**PC P-34:0**

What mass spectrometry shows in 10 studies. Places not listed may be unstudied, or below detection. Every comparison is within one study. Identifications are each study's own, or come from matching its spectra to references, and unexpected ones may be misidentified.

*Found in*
  blood plasma (Homo sapiens) — 2 studies
  MDA-MB-468 cells (Homo sapiens) — 1 study
  blood serum (Homo sapiens) — 1 study
  SKOV3IP1 cells (Homo sapiens) — 1 study
  umbilical cord blood plasma (Homo sapiens) — 1 study
  cord blood plasma (Homo sapiens) — 1 study
  heart (Mus musculus) — 1 study
  blood plasma (Mus musculus) — 1 study
  cecum (Mus musculus) — 1 study
  cecum (Mus musculus with Bacteroides thetaiotaomicron) — 1 study
  ear skin (Mus musculus) — 1 study
  cultured cells (Trypanosoma brucei brucei) — 1 study

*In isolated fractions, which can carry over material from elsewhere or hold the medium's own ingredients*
  blood plasma, HDL (Homo sapiens) — 1 study

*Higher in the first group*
  Spade vs wild type at 10 weeks, in ear skin of mice at 10 weeks of age: 4.7× (n=3)